Title: kgdB Dihydrolipoyllysine-residue succinyltransferase component of 2-oxoglutarate dehydrogenase complex in Pseudomonas putida

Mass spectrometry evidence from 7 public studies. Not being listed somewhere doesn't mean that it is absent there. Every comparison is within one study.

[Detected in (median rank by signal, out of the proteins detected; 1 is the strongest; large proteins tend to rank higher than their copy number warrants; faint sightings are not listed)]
• cultured cells — #27 of 1800 (7 studies, 15 to 65)

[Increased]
• glucose with acetate vs glucose alone, in Pseudomonas putida KT2440 wild-type strain cultures: 2.6-fold (n=3)

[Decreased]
• CRISPRi of PP_0812, PP_1769 vs control strain, in Pseudomonas putida KT2440 isoprenol-producing CRISPRi strains: 1.7-fold (n=3)
• CRISPRi of PP_0812, PP_4189 vs control strain, in Pseudomonas putida KT2440 isoprenol-producing CRISPRi strains: 2.4-fold (n=3)
• CRISPRi of PP_0813, PP_0815, PP_1317 vs control strain, in Pseudomonas putida KT2440 isoprenol-producing CRISPRi strains: 1.9-fold (n=3)